**Homo sapiens Tumor necrosis factor receptor superfamily member 16 (NGFR)**

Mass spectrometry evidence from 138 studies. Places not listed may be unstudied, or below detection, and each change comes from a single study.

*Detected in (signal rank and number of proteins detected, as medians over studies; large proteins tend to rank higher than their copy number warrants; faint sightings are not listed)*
- urine — rank 200 of 900 (13 studies, middle half 140 to 310)
- epiretinal membrane — rank 330 of 1200 (1 study)
- blastocyst — rank 890 of 5800 (1 study)
- amniotic fluid — rank 520 of 1800 (1 study)
- aqueous humor — rank 500 of 1500 (2 studies, 450 to 550)
- lentoid bodies — rank 1300 of 8700 (1 study)
- MO3.13 cells — rank 630 of 1800 (4 studies, 300 to 840)
- inner limiting membrane — rank 380 of 670 (1 study)
- SW480 cells — rank 1400 of 7900 (5 studies, 680 to 4200)
- iPSC-derived midbrain progenitor cells — rank 1300 of 6700 (1 study)
- retina — rank 1200 of 4100 (2 studies, 410 to 2100)
- neural retina — rank 560 of 810 (1 study)
- cerebrospinal fluid — rank 680 of 1100 (2 studies, 490 to 860)
- kidney organoids — rank 1200 of 3500 (1 study)
- medulloblastoma — rank 1900 of 7200 (1 study)
- adrenal medulla — rank 1200 of 2400 (1 study)
- myotubes — rank 1700 of 4800 (1 study)
- melanoma cells — rank 2400 of 7400 (1 study)
- MD55A3 cells — rank 2500 of 7700 (1 study)
- SK-MEL-147 cells — rank 2700 of 8000 (1 study)
- iPSC-derived dopaminergic neurons — rank 2800 of 8800 (1 study)
- bronchial epithelial cells — rank 1800 of 3700 (1 study)
- RD cells (Homo sapiens with Enterovirus A71) — rank 1500 of 2600 (1 study)
- RD cells — rank 2700 of 7700 (2 studies, 2200 to 3200)
- A673 cells — rank 2400 of 5900 (2 studies, 2200 to 2700)
- induced neurons — rank 2700 of 7000 (4 studies, 1800 to 3800)
- visceral adipose tissue — rank 1600 of 2500 (1 study)
- skin tumor — rank 2800 of 6500 (1 study)
- iPSC-derived neurons — rank 3100 of 8100 (3 studies, 1600 to 5600)
- glioblastoma stem cells — rank 2000 of 2900 (2 studies, 1600 to 2300)
- A375 cells — rank 2900 of 6400 (4 studies, 1300 to 4900)
- iPSC-derived cardiomyocytes — rank 3500 of 8500 (2 studies, 2000 to 4900)
- SK-MEL-2 cells — rank 3400 of 8000 (1 study)
- MDA-MB-231 cells — rank 3400 of 7800 (2 studies, 2900 to 3900)
- right atrial appendage — rank 2400 of 3900 (1 study)
- iPSC-derived myoblasts — rank 3000 of 5700 (1 study)
- GAMG cells — rank 3400 of 6600 (1 study)
- Ewing sarcoma cells — rank 3700 of 7300 (1 study)
- N/TERT-1 keratinocytes — rank 3600 of 6900 (1 study)
- liver — rank 3100 of 4800 (5 studies, 2600 to 3300)
- Merkel cell carcinoma xenograft tumor (Homo sapiens with Mus musculus) — rank 4700 of 11000 (1 study)
- SW620 cells — rank 4100 of 7900 (1 study)
- tonsil — rank 3300 of 5000 (1 study)
- pancreatic stroma — rank 3400 of 5300 (1 study)
- skin — rank 3300 of 4800 (3 studies, 1300 to 3500)
- neural stem cells — rank 4600 of 8400 (2 studies, 4100 to 5200)
- SK-MEL-28 cells — rank 5300 of 11000 (1 study)
- Ewing sarcoma xenograft tumors (Homo sapiens with Mus musculus) — rank 3900 of 5600 (1 study)
- iPSC-derived neural cells — rank 4700 of 8300 (1 study)
- midbrain organoids — rank 4200 of 6300 (1 study)
- iPSC-derived cardiac cells — rank 4300 of 6800 (1 study)
- K029A cells — rank 4200 of 6300 (1 study)
- iPSC-derived endothelial cells — rank 4400 of 6700 (1 study)
- WM239A cells — rank 4900 of 7200 (1 study)
- iPSC-derived neuronal cells — rank 5200 of 7600 (1 study)
- embryonic stem cells — rank 5900 of 9300 (2 studies, 5900 to 6000)
- MCF7 cells — rank 5800 of 8900 (1 study)
- LS180 cells — rank 6600 of 11000 (1 study)
- embryoid bodies — rank 6300 of 9000 (1 study)
- head and neck squamous cell carcinoma tumor — rank 6400 of 9200 (1 study)

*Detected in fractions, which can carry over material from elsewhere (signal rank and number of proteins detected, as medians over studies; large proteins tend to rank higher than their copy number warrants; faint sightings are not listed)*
- NBL-S cells, plasma membrane — rank 77 of 4800 (1 study)
- MRC-5 cells, membranes — rank 140 of 2800 (1 study)
- myoblasts, membranes — rank 170 of 3000 (1 study)
- NGP cells, plasma membrane — rank 260 of 5500 (1 study)
- myotubes, culture medium — rank 180 of 2500 (1 study)
- SW480 cells, culture medium — rank 330 of 5100 (1 study)
- SUP-B15 cells, cell surface — rank 260 of 2300 (1 study)
- retina, RIPA buffer extract — rank 480 of 4600 (1 study)
- rhabdomyosarcoma cells, membranes — rank 640 of 4500 (1 study)
- iPSC-derived cardiomyocytes, culture medium — rank 390 of 1500 (1 study)
- SH-SY5Y cells, plasma membrane — rank 700 of 4600 (1 study)
- retina, lysis buffer extract — rank 790 of 4400 (1 study)
- REH cells, cell surface — rank 630 of 2300 (1 study)
- N/TERT keratinocytes, cell surface — rank 780 of 2800 (1 study)
- NB-EBC1 cells, plasma membrane — rank 1200 of 5000 (1 study)
- neuroblastoma xenograft, plasma membrane — rank 1100 of 4300 (1 study)

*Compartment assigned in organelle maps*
- plasma membrane — U2OS cells

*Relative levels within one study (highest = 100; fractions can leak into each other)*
- upper aerodigestive tract cancer cell lines 100, esophagus cancer cell lines 29, skin cancer cell lines 28, bone cancer cell lines 24, down to prostate cancer cell lines 3
- HCC1187 cells 100, HCC1937 cells 28, HCC1569 cells 22, BT-549 cells 16, down to SK-BR-3 cells 8
- HCC1143 cells 100, HCC38 cells 93, MCF7 cells 25, MDA-MB-157 cells 20, down to CAL-51 cells 11
- SUP-B15 cells cell surface 100, REH cells cell surface 28, RS4;11 cells cell surface 10, KOPN-8 cells cell surface 7
- SUP-B15 cells 100, KOPN-8 cells 30, REH cells 13, MHH-CALL-3 cells 10, down to HPB-ALL cells 1
- SK-MEL-147 cells 100, SK-MEL-2 cells 66

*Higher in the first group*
- gemcitabine (20 nM, 24 h) vs untreated — human A375 melanoma cells — 1.7x (n=3)
- CR-1-31-B (10 nM, 36 h) vs DMSO — human A375 melanoma cells — 2.3x (n=4)
- BRAF-inhibitor-resistant A375R vs parental A375, both DMSO-treated — BRAF-inhibitor-resistant human A375R melanoma cells selected with PLX4032 vs human A375 melanoma cells — 2.4x (n=4)
- development group (neonates and infants) vs children and adults — brain microvessels isolated from post-mortem human cortex — 8.8x (n=10)
- Torin plus CK2 inhibitor vs Torin alone — cultured human cells (FamC set) — 1.6x (n=4)
- Torin plus ATR inhibitor vs Torin alone — cultured human cells (FamC set) — 1.3x (n=4)
- 14 days of differentiation (PBS) vs undifferentiated — human neural stem cells differentiated in culture for 14 days vs human neural stem cells in culture — 3.4x (n=3)
- embryoid bodies vs iPSCs — embryoid bodies differentiated from human hi12 iPSCs vs human hi12 induced pluripotent stem cells — 2.3x (n=3)
- 5 µM DDI199 (48 h) vs untreated — patient-derived GNS166 glioma stem cells — 23x (n=3)
- 5 µM FRB44 vs untreated — patient-derived GNS166 glioma stem cells cultured as adherent neural stem cell cultures — 6.5x (n=4)
- 5 µM FRB56 vs untreated — patient-derived GNS166 glioma stem cells cultured as adherent neural stem cell cultures — 5.3x (n=4)
- YRDC knockdown vs control knockdown, both in high threonine medium — human GSC456 glioblastoma stem cells — 8.3x (n=4)
- MFN2 knockout vs wild type — human HEK293 cells — 1.9x (n=5)
- hypoxia (1% O2, 1 week) vs normoxia (21% O2) — human HEK293 wild-type cells — 3.3x (n=3)
- narciclasine (24 h) vs DMSO — human HMC3 microglial cells — 3.1x (n=3)
- Ngn2-induced neurons (18 days) vs hiPSCs — human hiPSC-derived Ngn2-induced neurons vs human hiPSCs — 11x (n=2)
- day 1 vs day 0 of neuronal differentiation — H9 human embryonic stem cells differentiating into induced neurons by NGN2 induction — 6.3x (n=2)
- day 2 vs day 0 of neuronal differentiation — H9 human embryonic stem cells differentiating into induced neurons by NGN2 induction — 9x (n=2)
- day 4 vs day 0 of neuronal differentiation — H9 human embryonic stem cells differentiating into induced neurons by NGN2 induction — 13x (n=2)
- day 6 vs day 0 of neuronal differentiation — H9 human embryonic stem cells differentiating into induced neurons by NGN2 induction — 8.1x (n=2); this study has 3 more such comparisons
- 9 days of differentiation vs undifferentiated iPSCs — human iPSC-derived NGN2-induced glial-free excitatory neurons (igNeurons) differentiated from iPSCs — quantified only in Day 9 (n=3)
- day 15 vs day 9 of differentiation — human iPSC-derived NGN2-induced glial-free excitatory neurons (igNeurons) differentiated from iPSCs — 1.6x (n=3)
- day 40 neurons vs undifferentiated iPSCs — human iPSC-derived NGN2-induced glial-free excitatory neurons (igNeurons) differentiated from iPSCs — quantified only in Day 40 (n=3)
- day 7 of neuronal induction vs undifferentiated iPSCs — human iPSC-derived cells carrying doxycycline-inducible NGN2, cultured feeder-free — 6.1x (n=3)
- day 14 of neuronal induction vs undifferentiated iPSCs — human iPSC-derived cells carrying doxycycline-inducible NGN2, cultured feeder-free — 6.7x (n=3)
- day 60 vs day 5 of maturation, cTnC D65A mutant — human iPSC-derived cardiomyocytes — quantified only in D65A day 60 flat (n=3)
- iPSC-derived endothelial cells (day 21) vs undifferentiated iPSCs — human iPSC-derived endothelial cells vs human induced pluripotent stem cells — 2.8x (n=3)
- day 3 of neuronal differentiation vs undifferentiated iPSCs — human KOLF2.1J iPSCs differentiated into neurons in culture — 4x (n=5)
- day 7 of neuronal differentiation vs undifferentiated iPSCs — human KOLF2.1J iPSCs differentiated into neurons in culture — 5.3x (n=5)
- day 10 of neuronal differentiation vs undifferentiated iPSCs — human KOLF2.1J iPSCs differentiated into neurons in culture — 5x (n=5)
- day 14 of neuronal differentiation vs undifferentiated iPSCs — human KOLF2.1J iPSCs differentiated into neurons in culture — 4.4x (n=5); this study has 2 more such comparisons
- day 5 vs day 0 of doxycycline-induced NGN3 differentiation — human NGN3-inducible iPSC-derived neurons (NGN3m line) differentiated in culture — quantified only in Day 5 (n=3)
- day 5 vs day 3 of doxycycline-induced NGN3 differentiation — human NGN3-inducible iPSC-derived neurons (NGN3m line) differentiated in culture — 2.3x (n=3)
- chronic BRAF-inhibitor resistant vs parental, both DMSO-treated — human K029A melanoma cells — 9.4x (n=3)
- pitavastatin plus GGPP vs pitavastatin alone, in BRAF-inhibitor resistant cells — human K029A melanoma cells — 2.1x (n=3)
- day 15 of differentiation vs day 0, wild type — human LUHMES cells differentiated towards neurons in culture — 13x (n=3)
- PMA (96 h) vs untreated — human MO3.13 oligodendroglial cell line — 4.4x (n=3)
- PMA vs untreated — human MO3.13 oligodendroglial cell line — 3.1x (n=3)
- temozolomide for 10 days vs untreated — human U251 glioblastoma cells under continuous temozolomide treatment — 3.7x (n=5)
- temozolomide for 13 days vs untreated — human U251 glioblastoma cells under continuous temozolomide treatment — 3.2x (n=5)
- temozolomide for 21 days vs untreated — human U251 glioblastoma cells under continuous temozolomide treatment — 3.1x (n=5)
- TBXT-inhibiting DARPin D4 vs control DARPin E3_5, both with IGFBP3 knockout — human UM-Chor1 chordoma cells expressing Cas9 — 3.8x (n=3)

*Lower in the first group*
- gemcitabine plus JNK-IN-8 vs gemcitabine alone — human A375 melanoma cells — 2.4x (n=3)
- doxycycline-induced EWSR1-FLI1 knockdown vs untreated — human A673 Ewing sarcoma cells with doxycycline-inducible EWSR1-FLI1 shRNA — 1.6x (n=3)
- triple-negative breast tumor vs matched adjacent non-tumor tissue — surgically resected breast tissue from patients with triple-negative breast cancer — 3.3x (n=9)
- directed maturation protocol vs serum-free protocol — human pluripotent stem cell-derived cardiac organoids — 1.8x (n=4)
- doxycycline-induced EWSR1-FLI1 knockdown vs untreated — human CHLA-10 Ewing sarcoma cells with doxycycline-inducible EWSR1-FLI1 shRNA — 4x (n=3)
- embryoid body differentiation vs undifferentiated stem cells — embryoid bodies differentiated from human HS980 embryonic stem cells vs human HS980 embryonic stem cells — 1.6x (n=3)
- doxycycline-induced EWSR1-FLI1 knockdown vs untreated — human EW-1 Ewing sarcoma cells with doxycycline-inducible EWSR1-FLI1 shRNA — 1.6x (n=3)
- doxycycline-induced EWSR1-FLI1 knockdown vs untreated — human EW-7 Ewing sarcoma cells with doxycycline-inducible EWSR1-FLI1 shRNA — 5x (n=3)
- 10 µM DUBTAC A1 (48 h) vs DMSO — human Huh7 cells — 1.5x (n=3)
- hypoxia (1% O2, 48 h) then 5-day normoxic recovery vs normoxia at day 25 — iPSC-derived kidney organoids at day 25 of differentiation — 1.8x (n=4)
- differentiation day 2 (48 h) vs proliferating myoblasts (day -1) — immortalized human KM155C25 skeletal muscle satellite cells — 1.7x (n=3)
- differentiation day 3 (72 h) vs proliferating myoblasts (day -1) — immortalized human KM155C25 skeletal muscle satellite cells — 1.9x (n=3)
- differentiation day 4 (96 h) vs proliferating myoblasts (day -1) — immortalized human KM155C25 skeletal muscle satellite cells — 2x (n=3)
- HOTAIRM1 shRNA knockdown vs non-target shRNA — human LN-229 glioblastoma cells stably expressing shRNA — 15x (n=4)
- TGF-β1 vs untreated — human LX-2 hepatic stellate cell line lysates — 2.2x (n=6)
- palbociclib (7 days) vs DMSO, serum-free medium for the last 24 h — human MDA-MB-231 breast cancer cells — 1.3x (n=3)
- WEHI-092 (10 µM, 24 h) vs DMSO — human MDA-MB-231 breast cancer cells — 2.1x (n=4)
- doxycycline-induced EWSR1-FLI1 knockdown vs untreated — human MHH-ES-1 Ewing sarcoma cells with doxycycline-inducible EWSR1-FLI1 shRNA — 1.9x (n=3)
- IGF1 supplementation vs none, day 8 of differentiation — primary human myotubes differentiated in culture from skeletal muscle myoblasts in serum-free medium — 1.8x (n=4)
- IGF1 supplementation vs none, day 9 of differentiation — primary human myotubes differentiated in culture from skeletal muscle myoblasts in serum-free medium — 2.1x (n=4)
- IGF1 supplementation vs none, day 10 of differentiation — primary human myotubes differentiated in culture from skeletal muscle myoblasts in serum-free medium — 2x (n=4)
- doxycycline-induced EWSR1-FLI1 knockdown vs untreated — human POE Ewing sarcoma cells with doxycycline-inducible EWSR1-FLI1 shRNA — 3.8x (n=3)
- doxycycline-induced EWSR1-FLI1 knockdown vs untreated — human RH-1 Ewing sarcoma cells with doxycycline-inducible EWSR1-FLI1 shRNA — 2x (n=3)
- doxycycline-induced EWSR1-FLI1 knockdown vs untreated — human SK-ES-1 Ewing sarcoma cells with doxycycline-inducible EWSR1-FLI1 shRNA — 3.5x (n=3)
- SW620 vs SW480 cells — human SW620 colorectal adenocarcinoma cells vs human SW480 colorectal adenocarcinoma cells — 3.1x (n=3)
- doxycycline-induced EWSR1-FLI1 knockdown vs untreated — human TC-32 Ewing sarcoma cells with doxycycline-inducible EWSR1-FLI1 shRNA — 1.7x (n=3)
- CKD stage 3 vs healthy controls — urine of adult people — 2.2x (n=6)
- CKD stage 5 vs healthy controls — urine of adult people — 5.5x (n=6)
- CKD stage 5 vs CKD stage 1 — urine of adult people — 3.5x (n=9)

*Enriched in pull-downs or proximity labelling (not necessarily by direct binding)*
- biotinylated glycoproteins vs non-biotinylated background, parental cells — cell surface of human 293T cells — quantified only in PAR surface (n=4)
- biotinylated glycoproteins vs non-biotinylated background, TECPR2 mutant cells — cell surface of human 293T cells — quantified only in MUT surface (n=4)
- MCAM-BirA*-HA pull-down vs Lyn11-BirA*-HA pull-down — BioID streptavidin pull-downs from human melanoma cells — 2.1x (n=3)
- endocytosed biotinylated capture vs control capture, hypoxia — streptavidin pull-downs from patient-derived glioblastoma culture U3047MG — quantified only in Endocytosed hypoxia (n=3)

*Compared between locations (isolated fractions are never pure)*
- RS4;11 B-ALL cells vs EBV B lymphoblastoid cells — Homo sapiens cell surface — quantified only in RS4;11 (n=3)
- small extracellular vesicles vs cell lysate — human SW480 colorectal cancer cells — quantified only in SW480 sEV (n=3)

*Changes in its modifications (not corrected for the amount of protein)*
- S308 phosphorylation (P08138): LB-100 (4 µM, 12 h) vs untreated — human SW-480 colorectal adenocarcinoma cells — 3.2x lower (n=4)
- S311 phosphorylation (P08138): LB-100 (4 µM, 12 h) vs untreated — human SW-480 colorectal adenocarcinoma cells — 3.1x lower (n=4)
- S313 phosphorylation (P08138): 4 days vs 0 min of differentiation — human pluripotent stem cells differentiating into cerebral organoids — 3.1x higher (n=4)
- S313 phosphorylation (P08138): 8 days vs 0 min of differentiation — human pluripotent stem cells differentiating into cerebral organoids — 1.7x higher (n=4)
- S313 phosphorylation (P08138): LB-100 (4 µM, 12 h) vs untreated — human SW-480 colorectal adenocarcinoma cells — 1.5x lower (n=4)
- T293 phosphorylation (P08138): PPP1R9B knockout vs parental cells — human MDA-MB-231 breast cancer cells — 7.1x higher (n=3)
- T293 phosphorylation (P08138): 4 days vs 0 min of differentiation — human pluripotent stem cells differentiating into cerebral organoids — 6.8x higher (n=4)
- T293 phosphorylation (P08138): 8 days vs 0 min of differentiation — human pluripotent stem cells differentiating into cerebral organoids — 3.9x higher (n=4)
- T293 phosphorylation (P08138): LB-100 (4 µM, 12 h) vs untreated — human SW-480 colorectal adenocarcinoma cells — 2x lower (n=4)